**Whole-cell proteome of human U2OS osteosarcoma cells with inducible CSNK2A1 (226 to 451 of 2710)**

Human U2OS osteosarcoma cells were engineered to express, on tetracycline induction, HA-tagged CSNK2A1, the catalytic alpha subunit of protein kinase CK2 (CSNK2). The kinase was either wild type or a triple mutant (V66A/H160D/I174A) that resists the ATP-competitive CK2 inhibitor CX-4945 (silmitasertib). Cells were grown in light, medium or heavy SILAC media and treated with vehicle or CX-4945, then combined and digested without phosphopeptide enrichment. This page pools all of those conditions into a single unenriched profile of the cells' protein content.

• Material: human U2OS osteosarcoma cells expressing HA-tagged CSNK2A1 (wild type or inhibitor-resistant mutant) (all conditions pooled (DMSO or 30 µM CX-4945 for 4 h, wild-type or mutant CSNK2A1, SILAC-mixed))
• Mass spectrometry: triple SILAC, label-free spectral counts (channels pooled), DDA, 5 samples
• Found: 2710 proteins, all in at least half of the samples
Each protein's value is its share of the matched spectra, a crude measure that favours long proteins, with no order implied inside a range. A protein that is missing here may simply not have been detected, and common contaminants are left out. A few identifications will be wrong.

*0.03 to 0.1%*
• ABCE1
• ACADVL
• ACTR1A
• ACTR3/ACTR3C/ACTR3B
• AHSA1
• AKR1A1
• ALDH1A2/ALDH1A1/ALDH1B1/…
• ALDH7A1
• ANP32CP/ANP32D/ANP32A
• AP2B1
• APEX1
• ARF3/ARF1
• ARHGDIA
• ASNS
• ATL3
• ATP5PO
• BOP1
• C1QBP
• CACYBP
• CAPNS1/CAPNS2
• CAPZA1
• CAPZB
• CBX3
• CCAR2
• CDK1
• CHD4/CHD5
• CHORDC1
• CKAP4
• CNN3
• COPB2
• COPE
• COPG1
• CSNK2A1/CSNK2A3
• CTNNA1
• CYB5R3
• CYFIP1
• CYRIA/CYRIB
• DCTN1
• DDX17
• DDX3X/DDX3Y/DDX4
• DDX47
• DHX15
• DPYS/DPYSL3
• DUT
• ECHS1
• EEF1B2
• EFTUD2
• EIF2A
• EIF3CL/EIF3C
• EIF3D
• EIF3E
• EIF3G
• EIF3L
• EIF3M
• EIF4A3
• EIF5A/EIF5AL1/EIF5A2
• EIF6
• EPB41L2
• ERO1B/ERO1A
• FDXR
• FEN1
• FH
• FUS
• G6PD
• GALE
• GART
• GFPT1
• GLUD1/GLUD2
• GNAI2
• H1-4/H1-3/H1-6
• HADHB
• HDAC2
• HK1/HK3/HKDC1
• HMGA1
• HMGB1
• HMGCS2/HMGCS1
• HNRNPA3
• HNRNPCL2/HNRNPC
• HNRNPF
• HNRNPH3
• HSD17B10
• HSPE1
• HUWE1
• HYOU1
• IDH1/IDH2
• IGF2BP1/IGF2BP2
• IL18
• ILF2
• ITGB1
• KARS1
• KIF5B
• KTN1
• LONP1
• LTA4H
• MACROH2A1
• MAGEB16/MAGEC1/MAGEA4/…
• MARS1
• MCM2
• MCM4
• MCM5
• MCM6
• MCTS1
• MDH1
• MKI67
• MMS19
• MSH6
• MVP
• MYBBP1A
• MYH10
• MYL12B/MYL12A
• MYL6B/MYL6
• MYO1C
• NAMPT
• NAP1L1
• NAP1L4
• NARS1
• NCAPG
• NNMT
• NOP2
• NOP58
• NUDC
• NUDT5
• NUP93
• OGDH
• OGFR
• OLA1
• OTUB1
• PARK7
• PBK
• PCBP2
• PDIA4
• PEBP1
• PFAS
• PFKP
• PGAM2/PGAM1/PGAM4
• PGM1
• PGRMC1
• PHGDH
• PNP
• PPM1G
• PPP2CB
• PRDX2
• PRDX5
• PRDX6
• PRKCSH
• PRMT1/PRMT8
• PRPF19
• PSMA5
• PSMA7
• PSMB1
• PSMC2
• PSMC3
• PSMC5
• PSMC6
• PSMD11
• PSMD13
• PSME1
• PSME2
• PSME3
• PUF60
• RAB7A
• RANGAP1
• RBBP4
• RCC2
• RECQL
• RHOA
• RHOQ/CDC42/RHOJ
• RPL10A
• RPL18A
• RPL21
• RPL3/RPL3L
• RPL5
• RPS12
• RPS18
• RPS7
• RPS8
• RPS9
• RRBP1
• RRM1
• RRM2
• RSL1D1
• RTCB
• RUVBL1
• RUVBL2
• SEC13
• SEC24C
• SEPTIN7/SEPTIN14
• SEPTIN9
• SERPINH1
• SF3A1
• SF3B2
• SFN
• SHMT2
• SLC25A3
• SRP72
• SRSF2
• SSB
• STAT1
• STOML2
• STRAP
• SUPT16H
• SYNCRIP
• TGM2
• TK1
• TMPO
• TPM2
• TPR
• TRAP1
• TUBA1C/TUBA4B
• TUBB2A
• TXNRD1/TXNRD2
• TYMS
• U2AF2
• UBA6
• UBB/UBC/RPS27A/…
• UGDH
• UQCRC1
• UQCRC2
• USP14
• VAT1
• VPS35
• WDR1
• YARS1
• YBX3
• YWHAB
• YWHAG